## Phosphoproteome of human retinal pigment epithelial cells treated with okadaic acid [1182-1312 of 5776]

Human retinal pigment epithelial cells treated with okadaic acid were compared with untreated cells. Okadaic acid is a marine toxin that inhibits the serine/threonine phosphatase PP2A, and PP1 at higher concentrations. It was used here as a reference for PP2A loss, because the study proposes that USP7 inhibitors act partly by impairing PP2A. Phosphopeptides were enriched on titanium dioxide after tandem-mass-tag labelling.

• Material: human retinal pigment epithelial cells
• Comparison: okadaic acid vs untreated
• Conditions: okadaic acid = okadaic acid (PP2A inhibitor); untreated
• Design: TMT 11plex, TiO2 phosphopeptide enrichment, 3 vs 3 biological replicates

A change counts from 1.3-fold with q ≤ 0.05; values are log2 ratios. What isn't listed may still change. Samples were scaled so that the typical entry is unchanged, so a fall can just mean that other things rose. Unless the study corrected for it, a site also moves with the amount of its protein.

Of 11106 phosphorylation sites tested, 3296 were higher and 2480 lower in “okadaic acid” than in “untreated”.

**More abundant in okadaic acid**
Centrosomal protein of 170 kDa (CEP170 S968 and/or S971) [Q5SW79]: +1.8, 3/3 agree; Target of Myb1 membrane trafficking protein (TOM1 S376) [O60784]: +1.8, 3/3 agree; Eukaryotic translation initiation factor 3 subunit A (EIF3A S584) [Q14152]: +1.8, 3/3 agree; Eukaryotic translation initiation factor 3 subunit A (EIF3A S882) [Q14152]: +1.8, 3/3 agree; CLIP-associating protein 2 (CLASP2 S1053) [O75122]: +1.8, 3/3 agree; Neuroblast differentiation-associated protein AHNAK (AHNAK S4425) [Q09666]: +1.8, 3/3 agree; Neuron navigator 1 (NAV1 S490) [Q8NEY1]: +1.8, 3/3 agree; 28S rRNA (cytosine(4447)-C(5))-methyltransferase (NOP2 S58) [P46087]: +1.8, 3/3 agree; Chromatin assembly factor 1 subunit A (CHAF1A S806) [Q13111]: +1.8, 3/3 agree; Eukaryotic elongation factor 2 kinase (EEF2K S500) [O00418]: +1.8, 3/3 agree; TP53-binding protein 1 (TP53BP1 S566) [Q12888]: +1.8, 3/3 agree; Eukaryotic translation initiation factor 4E transporter (EIF4ENIF1 S115) [Q9NRA8]: +1.8, 3/3 agree; Vesicle-associated membrane protein-associated protein B/C (VAPB T144) [O95292]: +1.8, 3/3 agree; ATP-dependent RNA helicase DHX29 (DHX29 S71) [Q7Z478]: +1.8, 3/3 agree; Microtubule-associated protein 1A (MAP1A S2193) [P78559]: +1.8, 3/3 agree; Nuclear mitotic apparatus protein 1 (NUMA1 S1847) [Q14980]: +1.8, 3/3 agree; Phosphoinositide 3-kinase regulatory subunit 4 (PIK3R4 S853) [Q99570]: +1.8, 3/3 agree; Deoxynucleoside triphosphate triphosphohydrolase SAMHD1 (SAMHD1 S6) [Q9Y3Z3]: +1.8, 3/3 agree; Tetratricopeptide repeat protein 4 (TTC4 S16) [O95801]: +1.8, 3/3 agree; MAP kinase-activating death domain protein (MADD S813) [Q8WXG6]: +1.8, 3/3 agree; Matrin-3 (MATR3 S9) [P43243]: +1.8, 3/3 agree; ADP-ribosylation factor GTPase-activating protein 2 (ARFGAP2 S211) [Q8N6H7]: +1.8, 3/3 agree.
ATP-dependent RNA helicase DDX3X (DDX3X S605) [O00571]: +1.8, 3/3 agree; E3 ubiquitin-protein ligase NEDD4-like (NEDD4L T451) [Q96PU5]: +1.8, 3/3 agree; Bcl-2-associated transcription factor 1 (BCLAF1 S753) [Q9NYF8]: +1.8, 3/3 agree; G-protein coupled receptor family C group 5 member C (GPRC5C S344) [Q9NQ84]: +1.8, 3/3 agree; Sequestosome-1 (SQSTM1 S233) [Q13501]: +1.8, 3/3 agree; Splicing factor, proline- and glutamine-rich (SFPQ T687) [P23246]: +1.7, 3/3 agree; DISP complex protein LRCH3 (LRCH3 S419) [Q96II8]: +1.7, 3/3 agree; DENN domain-containing protein 5B (DENND5B S1079) [Q6ZUT9]: +1.7, 3/3 agree; Rho GTPase-activating protein 35 (ARHGAP35 S589) [Q9NRY4]: +1.7, 3/3 agree; Phosphatidylinositide phosphatase SAC2 (INPP5F S783) [Q9Y2H2]: +1.7, 3/3 agree; Vesicle-associated membrane protein-associated protein B/C (VAPB T150) [O95292]: +1.7, 3/3 agree; Ran-specific GTPase-activating protein (RANBP1 S60) [P43487]: +1.7, 3/3 agree; Scaffold attachment factor B2 (SAFB2/SAFB S287) [Q14151]: +1.7, 3/3 agree; Sororin (CDCA5 S33) [Q96FF9]: +1.7, 3/3 agree; RNA polymerase-associated protein RTF1 homolog (RTF1 S697) [Q92541]: +1.7, 3/3 agree; Microtubule-associated protein 2 (MAP2 S1005) [P11137]: +1.7, 3/3 agree; Microtubule-associated protein 1A (MAP1A S2188) [P78559]: +1.7, 3/3 agree; Protein ITPRID2 (ITPRID2 S330) [P28290]: +1.7, 3/3 agree; RANBP2-like and GRIP domain-containing protein 5/6 (RGPD5/RGPD8/RGPD1/… T1177) [Q99666]: +1.7, 3/3 agree; Aminoacyl tRNA synthase complex-interacting multifunctional protein 1 (AIMP1 S147) [Q12904]: +1.7, 3/3 agree; Golgi reassembly-stacking protein 2 (GORASP2 T222) [Q9H8Y8]: +1.7, 3/3 agree; Apoptotic chromatin condensation inducer in the nucleus (ACIN1 T976) [Q9UKV3]: +1.7, 3/3 agree.
Protein PML (PML S512) [P29590]: +1.7, 3/3 agree; Sodium bicarbonate cotransporter 3 (SLC4A7 S1176) [Q9Y6M7]: +1.7, 3/3 agree; Pleckstrin homology domain-containing family A member 5 (PLEKHA5 S568) [Q9HAU0]: +1.7, 3/3 agree; Caldesmon (CALD1 S518) [Q05682]: +1.7, 3/3 agree; Vigilin (HDLBP S904) [Q00341]: +1.7, 3/3 agree; E3 ubiquitin-protein ligase TRIP12 (TRIP12 S997) [Q14669]: +1.7, 3/3 agree; PSME3-interacting protein (PSME3IP1 S167) [Q9GZU8]: +1.7, 3/3 agree; Coronin-7 (CORO7 S465) [P57737]: +1.7, 3/3 agree; Neuroblast differentiation-associated protein AHNAK (AHNAK S5552) [Q09666]: +1.7, 3/3 agree; Neuron navigator 1 (NAV1 T942) [Q8NEY1]: +1.7, 3/3 agree; Transcription factor E2-alpha (TCF3 S165) [P15923]: +1.7, 3/3 agree; Disks large-associated protein 5 (DLGAP5 S415) [Q15398]: +1.7, 3/3 agree; Spectrin beta chain, non-erythrocytic 1 (SPTBN1 S1557) [Q01082]: +1.7, 3/3 agree; Zinc transporter SLC39A7 (SLC39A7 T294) [Q92504]: +1.7, 3/3 agree; Tight junction protein 1 (TJP1 S1278) [Q07157]: +1.7, 3/3 agree; WW domain-binding protein 11 (WBP11 S604) [Q9Y2W2]: +1.7, 3/3 agree; Transcriptional repressor p66-beta (GATAD2B S338) [Q8WXI9]: +1.7, 3/3 agree; Optineurin (OPTN S177) [Q96CV9]: +1.7, 3/3 agree; Eukaryotic translation initiation factor 5 (EIF5 S10) [P55010]: +1.7, 3/3 agree; Protein AHNAK2 (AHNAK2 S2518) [Q8IVF2]: +1.7, 3/3 agree; Neuron navigator 3 (NAV3 S354) [Q8IVL0]: +1.7, 3/3 agree.

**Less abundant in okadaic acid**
Pinin (PNN S692) [Q9H307]: -0.7, 3/3 agree; Adenylyl cyclase-associated protein 2 (CAP2 S301) [P40123]: -0.7, 3/3 agree; Serine/arginine repetitive matrix protein 1 (SRRM1 S769) [Q8IYB3]: -0.7, 3/3 agree; Programmed cell death protein 5 (PDCD5 Y125) [O14737]: -0.7, 3/3 agree; Arf-GAP with SH3 domain, ANK repeat and PH domain-containing protein 1 (ASAP1 S717) [Q9ULH1]: -0.7, 3/3 agree; Myosin-9 (MYH9 S1943) [P35579]: -0.7, 3/3 agree; NHS-like protein 3 (NHSL3 S404) [Q9P206]: -0.7, 3/3 agree; Protein PML (PML S38) [P29590]: -0.7, 3/3 agree; Serine/arginine repetitive matrix protein 2 (SRRM2 S1072) [Q9UQ35]: -0.7, 3/3 agree; Methyl-CpG-binding protein 2 (MECP2 T228) [P51608]: -0.7, 3/3 agree; Ankyrin repeat domain-containing protein 49 (ANKRD49 S95) [Q8WVL7]: -0.7, 3/3 agree; Cytokine-like nuclear factor N-PAC (GLYR1 S167) [Q49A26]: -0.7, 3/3 agree; Histone-lysine N-methyltransferase NSD2 (NSD2 S194) [O96028]: -0.7, 3/3 agree; E3 ubiquitin-protein ligase HUWE1 (HUWE1 S3555) [Q7Z6Z7]: -0.7, 3/3 agree; ETS-related transcription factor Elf-1 (ELF1 S168) [P32519]: -0.7, 3/3 agree; RING1 and YY1-binding protein (RYBP S227) [Q8N488]: -0.7, 3/3 agree; Ubiquitin carboxyl-terminal hydrolase 33 (USP33 S439) [Q8TEY7]: -0.7, 3/3 agree; Chromobox protein homolog 5 (CBX5 S13 and/or S14) [P45973]: -0.7, 3/3 agree; Large proline-rich protein BAG6 (BAG6 S964) [P46379]: -0.7, 3/3 agree; Microtubule-actin cross-linking factor 1, isoforms 1/2/3/4/5 (MACF1 S7333) [Q9UPN3]: -0.7, 3/3 agree; U3 small nucleolar RNA-associated protein 18 homolog (UTP18 S205) [Q9Y5J1]: -0.7, 3/3 agree.
TP53-binding protein 1 (TP53BP1 S500) [Q12888]: -0.7, 3/3 agree; AMSH-like protease (STAMBPL1 S242) [Q96FJ0]: -0.7, 3/3 agree; 1-phosphatidylinositol 4,5-bisphosphate phosphodiesterase epsilon-1 (PLCE1 T2297) [Q9P212]: -0.7, 3/3 agree; Kinesin-like protein KIF22 (KIF22 S412) [Q14807]: -0.7, 3/3 agree; Uncharacterized protein KIAA1671 (KIAA1671 S1701) [Q9BY89]: -0.7, 3/3 agree; Spindle and centriole-associated protein 1 (SPICE1 T235) [Q8N0Z3]: -0.7, 3/3 agree; Transforming acidic coiled-coil-containing protein 2 (TACC2 S2226) [O95359]: -0.7, 3/3 agree; Atrophin-1 (ATN1 S34) [P54259]: -0.7, 3/3 agree; Unconventional myosin-IXb (MYO9B S1992) [Q13459]: -0.7, 3/3 agree; Beta-adducin (ADD2 S592) [P35612]: -0.7, 3/3 agree; Rho GTPase-activating protein 21 (ARHGAP21 S1568) [Q5T5U3]: -0.7, 3/3 agree; Pericentriolar material 1 protein (PCM1 T61) [Q15154]: -0.7, 3/3 agree; ETS-related transcription factor Elf-1 (ELF1 S333) [P32519]: -0.7, 3/3 agree; DNA topoisomerase 2-beta (TOP2B S1522) [Q02880]: -0.7, 3/3 agree; Protein Smaug homolog 2 (SAMD4B S271) [Q5PRF9]: -0.7, 3/3 agree; Rho GTPase-activating protein 29 (ARHGAP29 S1143) [Q52LW3]: -0.7, 3/3 agree; Ribosomal RNA processing protein 36 homolog (RRP36 S73) [Q96EU6]: -0.7, 3/3 agree; Splicing factor, arginine/serine-rich 19 (SCAF1 S612 and/or S614) [Q9H7N4]: -0.7, 3/3 agree; Transformer-2 protein homolog beta (TRA2B S26) [P62995]: -0.7, 3/3 agree; Disintegrin and metalloproteinase domain-containing protein 9 (ADAM9 S752) [Q13443]: -0.7, 3/3 agree; Large ribosomal subunit protein P1 (RPLP1 S101) [P05386]: -0.7, 3/3 agree.
PHD and RING finger domain-containing protein 1 (PHRF1 S1202) [Q9P1Y6]: -0.7, 3/3 agree; Serine/arginine repetitive matrix protein 1 (SRRM1 S707) [Q8IYB3]: -0.7, 3/3 agree; ETS domain-containing transcription factor ERF (ERF S21) [P50548]: -0.7, 3/3 agree; Spermatogenesis-associated protein 2-like protein (SPATA2L S317) [Q8IUW3]: -0.7, 3/3 agree; Regulator of G-protein signaling 12 (RGS12 S850) [O14924]: -0.7, 3/3 agree; Rho GTPase-activating protein 7 (DLC1 S517) [Q96QB1]: -0.7, 3/3 agree; Serine/threonine-protein kinase WNK1 (WNK1 S2) [Q9H4A3]: -0.7, 3/3 agree; Proliferation marker protein Ki-67 (MKI67 S827) [P46013]: -0.7, 3/3 agree; 17S U2 SnRNP complex component HTATSF1 (HTATSF1 S498) [O43719]: -0.7, 3/3 agree; Protein scribble homolog (SCRIB S1306 and/or S1309) [Q14160]: -0.7, 3/3 agree; Protein ENL (MLLT1 S315) [Q03111]: -0.7, 3/3 agree; RNA-binding protein 14 (RBM14 S620) [Q96PK6]: -0.7, 3/3 agree; SH3KBP1-binding protein 1 (SHKBP1 S649) [Q8TBC3]: -0.7, 3/3 agree; Microtubule-actin cross-linking factor 1, isoforms 1/2/3/4/5 (MACF1 S7330) [Q9UPN3]: -0.7, 3/3 agree; Microtubule-associated protein 1B (MAP1B S1256) [P46821]: -0.7, 3/3 agree; Wee1-like protein kinase (WEE1 S139) [P30291]: -0.7, 3/3 agree; Fanconi anemia group J protein (BRIP1 S1032) [Q9BX63]: -0.7, 3/3 agree; Protein RRP5 homolog (PDCD11 S1360) [Q14690]: -0.7, 3/3 agree; Large ribosomal subunit protein P2 (RPLP2 S102) [P05387]: -0.7, 3/3 agree; Pericentriolar material 1 protein (PCM1 S68) [Q15154]: -0.7, 3/3 agree; Serine/arginine repetitive matrix protein 2 (SRRM2 S820) [Q9UQ35]: -0.7, 3/3 agree.
Protein LSM14 homolog A (LSM14A S182) [Q8ND56]: -0.7, 3/3 agree; Coiled-coil domain-containing protein 6 (CCDC6 S419) [Q16204]: -0.7, 3/3 agree; Mitogen-activated protein kinase kinase kinase kinase 4 (MAP4K4 S580) [O95819]: -0.7, 3/3 agree.